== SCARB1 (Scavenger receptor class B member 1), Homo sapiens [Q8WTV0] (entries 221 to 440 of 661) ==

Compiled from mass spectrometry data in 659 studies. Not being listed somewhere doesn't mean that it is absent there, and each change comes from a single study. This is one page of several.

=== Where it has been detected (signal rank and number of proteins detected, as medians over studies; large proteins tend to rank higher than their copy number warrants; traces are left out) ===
* SK-MEL-147 cells — no. 3500 of 8000 (1 study)
* SK-N-BE(2) cells (Homo sapiens with Human alphaherpesvirus 3) — no. 3000 of 5600 (1 study)
* BT-474 cells — no. 3500 of 7700 (2 studies, 3000 to 4000)
* HCC1937 cells — no. 2500 of 4100 (1 study)
* A-498 cells — no. 2900 of 5300 (2 studies, 2100 to 3700)
* ES-2 cells — no. 2800 of 4800 (1 study)
* MDA-MB-468 cells — no. 3600 of 8200 (2 studies, 3400 to 3900)
* MEL202 R625G-DEG cells — no. 3600 of 7900 (1 study)
* blastocyst — no. 3100 of 5800 (1 study)
* testis — no. 3100 of 5700 (1 study)
* coronary artery smooth muscle cells — no. 2400 of 3400 (1 study)
* SU.86.86 cells — no. 3600 of 7900 (1 study)
* U2OS cells — no. 3400 of 7000 (10 studies, middle half 2500 to 4200)
* 2-cell embryo — no. 3200 of 6100 (1 study)
* JJN-3 cells — no. 3800 of 8400 (1 study)
* OCI-AML5 cells — no. 3200 of 5900 (1 study)
* colon cancer cells — no. 3200 of 6100 (1 study)
* fibroblasts — no. 3600 of 7600 (1 study)
* cultured cancer cells — no. 3800 of 8300 (1 study)
* HFFF2 cells (Homo sapiens with Human betaherpesvirus 5) — no. 3500 of 6800 (1 study)
* brain endothelial cells — no. 3900 of 8500 (1 study)
* retinal pigment epithelium — no. 3600 of 7100 (1 study)
* 1321N1 cells — no. 4400 of 11000 (1 study)
* Hep3B2.1-7 cells — no. 3500 of 6600 (1 study)
* HEK293A cells — no. 2800 of 4400 (1 study)
* AMO-1 cells — no. 3100 of 5300 (1 study)
* U-937 cells — no. 3300 of 6100 (4 studies, 2600 to 4400)
* SK-MEL-28 cells — no. 3600 of 7000 (2 studies, 1600 to 5600)
* HEL92.1.7 cells — no. 3300 of 5800 (1 study)
* T24 cells — no. 3800 of 7700 (2 studies, 3300 to 4300)
* MDA-MB-231 cells — no. 3400 of 6300 (16 studies, middle half 2200 to 4000)
* OVCAR-3 cells — no. 4100 of 8700 (2 studies, 3800 to 4300)
* A1847 cells — no. 2900 of 4400 (1 study)
* RH36 cells — no. 2800 of 4300 (1 study)
* NCI-H292 cells — no. 3400 of 6000 (1 study)
* MFM223 and MDA-MB-231 cells — no. 3700 of 6900 (1 study)
* NCI-H660 cells — no. 4300 of 9500 (1 study)
* urothelial cells (Homo sapiens with BK polyomavirus) — no. 3800 of 7500 (1 study)
* Huh7 xenograft tumor (Homo sapiens with Mus musculus) — no. 2900 of 4400 (1 study)
* Panc-1 cells — no. 3600 of 6600 (5 studies, 2000 to 5700)
* MM6 cells — no. 3400 of 5900 (1 study)
* jejunal mucosa — no. 3500 of 6400 (1 study)
* Mast97 cells — no. 4200 of 8700 (1 study)
* osteoblasts — no. 3700 of 7100 (1 study)
* urothelial cells — no. 3900 of 7500 (1 study)
* induced pluripotent stem cells — no. 4000 of 7900 (8 studies, middle half 3300 to 4900)
* bronchial epithelial cells (Homo sapiens with Severe acute respiratory syndrome coronavirus 2) — no. 3300 of 5400 (1 study)
* NALM-6 cells — no. 4100 of 8100 (1 study)
* HFFF2 cells — no. 3700 of 6700 (1 study)
* H1299 cells — no. 3900 of 7500 (2 studies, 3200 to 4600)
* bronchial epithelial cells — no. 3300 of 5500 (1 study)
* bronchial epithelial cells (Homo sapiens with Severe acute respiratory syndrome-related coronavirus) — no. 3300 of 5400 (1 study)
* kidney endothelial cells — no. 4200 of 8500 (1 study)
* jejunal enterocytes — no. 3600 of 6200 (1 study)
* HaCaT cells (Homo sapiens with Human alphaherpesvirus 1) — no. 3500 of 5800 (1 study)
* iPSC-derived cardioids — no. 3100 of 4600 (1 study)
* iPSC-derived cardiomyocyte differentiation culture — no. 3000 of 4400 (1 study)
* AsPC-1 cells — no. 3800 of 6700 (1 study)
* HUVEC — no. 4000 of 7500 (4 studies, 2400 to 4700)
* blood outgrowth endothelial cells — no. 4200 of 8300 (1 study)
* AGS cells — no. 3700 of 6400 (2 studies, 3300 to 4100)
* patient-derived tumoroids — no. 3800 of 6600 (1 study)
* OCI-AML2 cells — no. 3400 of 5200 (2 studies, 2900 to 3900)
* ovarian clear cell carcinoma cells — no. 3700 of 6100 (1 study)
* lung endothelial cells — no. 4300 of 8500 (1 study)
* SNU-387 cells — no. 3700 of 6300 (2 studies, 2600 to 4900)
* pericytes — no. 3800 of 6500 (1 study)
* Mono-Mac-6 cells — no. 3700 of 6000 (1 study)
* SK-OV-3 cells — no. 3300 of 4900 (1 study)
* CD4+ T cells — no. 4200 of 7700 (1 study)
* AML cells — no. 3900 of 6600 (1 study)
* SNU-423 cells — no. 4000 of 6600 (1 study)
* embryoid bodies — no. 4800 of 9500 (1 study)
* RCC4 cells — no. 3900 of 6300 (1 study)
* Jurkat cells — no. 4300 of 7700 (2 studies, 4200 to 4400)
* PL-21 cells — no. 3700 of 5700 (1 study)
* KG-1a cells — no. 3800 of 6000 (1 study)
* NCI-H2030 cells — no. 4400 of 7900 (1 study)
* LM2 cells — no. 4300 of 7400 (1 study)
* cultured adipocytes — no. 3900 of 6000 (1 study)
* jejunal enteroids — no. 4100 of 6700 (1 study)
* SKM-1 cells — no. 3900 of 6000 (1 study)
* SNU-C5 cells — no. 4500 of 8000 (1 study)
* placenta barrier model — no. 4300 of 7200 (1 study)
* SNU-C5 cells (Homo sapiens with Escherichia coli) — no. 4800 of 9100 (1 study)
* cultured breast cell line — no. 4200 of 6900 (1 study)
* SH-SY5Y cells — no. 4800 of 9000 (6 studies, 3200 to 6300)
* cardiac endothelial cells — no. 4700 of 8400 (1 study)
* OV81.2 cells — no. 4300 of 7200 (1 study)
* OCI-Ly1 cells — no. 4600 of 7900 (1 study)
* OVCAR-8 cells — no. 4100 of 6300 (2 studies, 4000 to 4100)
* HT-1080 cells — no. 4700 of 8200 (1 study)
* EOL-1 cells — no. 4000 of 5900 (1 study)
* ML-2 cells — no. 4000 of 5800 (1 study)
* cancer cell lines — no. 4300 of 6600 (1 study)
* MM.1S cells — no. 4300 of 6800 (3 studies, 4000 to 5700)
* ARPE-19 cells — no. 4800 of 8300 (1 study)
* kidney — no. 4300 of 6400 (1 study)
* U1 cells (Homo sapiens with Human immunodeficiency virus 1) — no. 4300 of 6400 (1 study)
* colorectal tumor — no. 4800 of 8000 (2 studies, 4000 to 5600)
* IMR-90 cells — no. 4600 of 7500 (1 study)
* LP-1 cells — no. 4900 of 8100 (1 study)
* iPSC-derived astrocytes (Homo sapiens with JC polyomavirus) — no. 4700 of 7600 (1 study)
* prostate cancer organoids — no. 4600 of 7100 (1 study)
* kidney tubular epithelial cells — no. 5300 of 9200 (1 study)
* ovarian tumor — no. 5200 of 8900 (1 study)
* SKOV3-IP1 cells — no. 4400 of 6300 (1 study)
* NCI-H929 cells — no. 5100 of 8500 (1 study)
* iPSC-derived retinal pigment epithelium — no. 4800 of 7600 (1 study)
* lymphoma cell lines — no. 5300 of 9100 (1 study)
* liver endothelial cells — no. 5100 of 8400 (1 study)
* kidney tubulointerstitium — no. 4600 of 6800 (1 study)
* OPM-2 cells — no. 5100 of 8100 (1 study)
* neural stem cells — no. 5200 of 8400 (2 studies, 4300 to 6100)
* articular chondrocytes — no. 4800 of 7200 (1 study)
* embryonic stem cells — no. 5300 of 8900 (3 studies, 3800 to 5800)
* mammary xenograft tumor (Homo sapiens with Mus musculus) — no. 5200 of 8100 (1 study)
* thoracic aorta — no. 4700 of 6800 (1 study)
* LPS141 cells — no. 5300 of 8200 (1 study)
* TT cells — no. 5300 of 8100 (1 study)
* KCNR cells — no. 5500 of 8700 (1 study)
* RC-K8 cells — no. 5300 of 7800 (1 study)
* H441 cells — no. 5200 of 7600 (1 study)
* HMC3 cells — no. 5400 of 8100 (2 studies)
* valve interstitial cells — no. 5300 of 7600 (1 study)
* endothelial colony forming cells — no. 5600 of 8300 (1 study)
* foreskin fibroblasts — no. 5900 of 8800 (1 study)

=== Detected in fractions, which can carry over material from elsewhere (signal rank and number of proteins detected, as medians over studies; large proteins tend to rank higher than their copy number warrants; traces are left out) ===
* A549 cells, late endosomes (Homo sapiens with Influenza A virus) — no. 21 of 7200 (1 study)
* P493-6 cells, membranes — no. 42 of 2700 (1 study)
* amniotic fluid, extracellular vesicles — no. 50 of 3400 (3 studies, 35 to 540)
* HEK293T cells, lysosomes — no. 53 of 2700 (1 study)
* T128 cells, cell surface — no. 62 of 2800 (1 study)
* TOM-1 cells, cell surface — no. 70 of 2300 (1 study)
* SUP-B15 cells, cell surface — no. 92 of 2300 (1 study)
* RPMI 8226 cells, cell surface — no. 100 of 2900 (2 studies)
* ARH-77 cells, cell surface — no. 97 of 2500 (1 study)
* B-ALL cell lines, cell surface — no. 60 of 750 (1 study)
* N/TERT keratinocytes, cell surface — no. 120 of 2800 (1 study)
* BV-173 cells, cell surface — no. 120 of 2500 (1 study)
* OVCAR-8 cells, cell surface — no. 96 of 1300 (1 study)
* BEL-1 cells, cell surface — no. 130 of 2300 (1 study)
* SEM cells, cell surface — no. 140 of 2400 (1 study)
* REH cells, cell surface — no. 140 of 2300 (1 study)
* THP-1 cells, cell surface — no. 66 of 540 (1 study)
* myeloma cell lines, cell surface — no. 84 of 850 (1 study)
* A549 cells, early endosomes (Homo sapiens with Influenza A virus) — no. 250 of 7400 (1 study)
* MIA PaCa-2 cells, cell surface — no. 120 of 1300 (1 study)
* EBV B lymphoblastoid cells, cell surface — no. 190 of 2700 (1 study)
* SK-N-AS cells, plasma membrane — no. 300 of 4400 (1 study)
* virions (Zaire ebolavirus with Homo sapiens) — no. 260 of 3300 (1 study)
* PANC-1 cells, cell surface — no. 170 of 1400 (1 study)
* HaCaT cells, cell surface — no. 150 of 1100 (1 study)
* OMM2.5 cells, extracellular vesicles — no. 190 of 1600 (1 study)
* L363 cells, cell surface — no. 280 of 3000 (1 study)
* Caco-2 cells, membranes — no. 270 of 2600 (1 study)
* Caco-2 cells, extracellular vesicles — no. 220 of 1700 (1 study)
* RS4;11 cells, cell surface — no. 290 of 2600 (1 study)
* SK-N-BE(2)-C cells, plasma membrane — no. 410 of 4900 (1 study)
* AMO-1 cells, cell surface — no. 310 of 2600 (3 studies, 170 to 360)
* PC-3 cells, extracellular vesicles — no. 160 of 670 (1 study)
* HF-TERT fibroblasts, cell surface (Homo sapiens with human cytomegalovirus) — no. 290 of 1700 (1 study)
* BJAB cells, cell surface — no. 220 of 940 (1 study)
* NGP cells, plasma membrane — no. 550 of 5500 (1 study)
* HCT116 cells, membranes — no. 460 of 3800 (1 study)
* MCF7 cells, extracellular vesicles — no. 230 of 940 (1 study)
* SHEP21N cells, membranes — no. 440 of 3200 (1 study)
* SW480 cells, extracellular vesicles — no. 350 of 2000 (1 study)
* DOK cells, migrasomes — no. 400 of 2300 (1 study)
* MCF10A cells, extracellular vesicles — no. 300 of 1000 (1 study)
* KOPN-8 cells, cell surface — no. 450 of 2100 (1 study)
* MDA-MB-231 cells, extracellular vesicles — no. 410 of 1800 (1 study)
* PANC-1 cells, extracellular vesicles — no. 490 of 2500 (1 study)
* MIHA cells, extracellular vesicles — no. 410 of 1800 (1 study)
* HEK293T cells, extracellular vesicles — no. 590 of 3400 (2 studies)
* KU812 cells, RNA-binding proteome — no. 390 of 1400 (1 study)
* HEK293 cells, mitochondria — no. 750 of 5200 (4 studies, 660 to 970)
* vascular smooth muscle cells, extracellular vesicles — no. 680 of 3900 (1 study)
* PC-3 cells, membranes — no. 780 of 4600 (1 study)
* Kelly cells, plasma membrane — no. 690 of 3400 (1 study)
* metastatic melanoma tissue, extracellular vesicles — no. 990 of 6000 (1 study)
* HCT116 cells, extracellular vesicles — no. 550 of 1800 (1 study)
* pancreatic cancer cell lines, cell surface — no. 790 of 3600 (1 study)
* MM.1S cells, cell surface — no. 720 of 2900 (1 study)
* plasma cells, cell surface — no. 790 of 3500 (1 study)
* K562 cells, lysosomes — no. 850 of 3700 (1 study)
* K562 cells, mitochondria insoluble fraction — no. 750 of 2700 (1 study)
* LAPC-4 cells, extracellular vesicles — no. 1100 of 5600 (1 study)
* liver, microsomes — no. 1000 of 3800 (1 study)
* rhabdomyosarcoma cells, membranes — no. 1100 of 4500 (1 study)
* Huh7 cells, cytoplasm — no. 1300 of 5700 (1 study)
* NBL-S cells, plasma membrane — no. 1400 of 4800 (1 study)
* engineered vascular tissue, soluble extract — no. 2200 of 8100 (1 study)

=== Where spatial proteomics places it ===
* plasma membrane — MRC-5 cells, U2OS cells, HEK293 cells, SGBS preadipocytes, THP-1 cells
* endoplasmic reticulum (UniProt gives cell membrane and membrane) — A549 cells

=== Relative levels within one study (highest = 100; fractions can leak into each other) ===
* skin cancer cell lines 100, kidney cancer cell lines 98, pleura cancer cell lines 96, soft tissue cancer cell lines 79, down to thyroid cancer cells 26
* hCMEC/D3 cells plasma membrane 100, hCMEC/D3 cells crude membranes 70, HBMEC/ciB cells plasma membrane 38, HBMEC/ciB cells crude membranes 25
* HCC1569 cells 100, SK-BR-3 cells 40, BT-549 cells 39, LCC2 cells 34, down to HCC1954 cells 21
* HCC38 cells 100, MCF7 cells 56, T47D cells 56, CAL-51 cells 55, down to HCC1419 cells 26
* HCC2157 cells 100, HCC1599 cells 71, BT-549 cells 55, HCC1937 cells 40, down to MDA-MB-453 cells 21
* hepatocytes 100, liver sinusoidal endothelial cells 24, hepatic stellate cells 13, Kupffer cells 5
* RKO cells 100, HT-29 cells 93, induced pluripotent stem cells 37
* TOM-1 cells cell surface 100, REH cells cell surface 44, SEM cells cell surface 44, SUP-B15 cells cell surface 39, down to KOPN-8 cells cell surface 8
* HL-60 cells 100, RS4;11 cells 48, ME-1 cells 47, NB4 cells 37, down to UT-7 cells 9
* SK-MEL-1 cells 100, SK-MEL-3 cells 83, G-361 cells 43, SH-4 cells 26, down to RPMI-7951 cells 4
* COG-LL-356h cells 100, CCRF-SB cells 99, 697 cells 66, SUP-B15 cells 61, down to MOLT-13 cells 6
* MCF7 cells extracellular vesicles 100, ZR-75 cells extracellular vesicles 92, MDA-MB-231 cells extracellular vesicles 21, MDA-MB-453 cells extracellular vesicles 15
* KYSE-270 cells 100, SU.86.86 cells 56, TT cells 20, COR-L24 cells 9
* Caco-2 cells membranes 100, PNT2 cells membranes 28, SK-BR-3 cells membranes 22
* induced pluripotent stem cells 100, HUVEC 43, iPSC-derived endothelial cells 18
* fractions of trophectoderm stem cells: extracellular vesicles 100, whole 20
* HEK293T cells 100, SK-N-AS cells 65, CAL-33 cells 24, Jurkat cells 12
* HCT116 cells 100, HEK293T cells 41, U2OS cells 39, RPE1 cells 26
* Huh7 cells 100, HuH-6 cells 75, PLC/PRF/5 cells 75, HepG2 cells 48, down to HLF cells 1
* SK-MEL-2 cells 100, A431 cells 56, MCF7 cells 53, NCI-H1975 cells 47, down to LPS141 cells 11
* MIA PaCa-2 cells 100, PANC-1 cells 97, AsPC-1 cells 62, SW1990 cells 21, down to HPAC cells 6
* Huh7 cells 100, Huh-6 cells 75, PLC/PRF/5 cells 74, HepG2 cells 48, down to HLF cells 1
* NCI-H1437 cells culture medium 100, NCI-H1975 cells culture medium 45, NCI-H23 cells culture medium 19
* CaOV3 cells 100, A2780 cells 82, IGROV1 cells 47, ES-2 cells 38, down to KURAMOCHI cells 12
* MOLM-16 cells 100, NOMO-1 cells 99, K562 cells 37
* MCF10A cells 100, BT-549 cells 26, MDA-MB-231 cells 9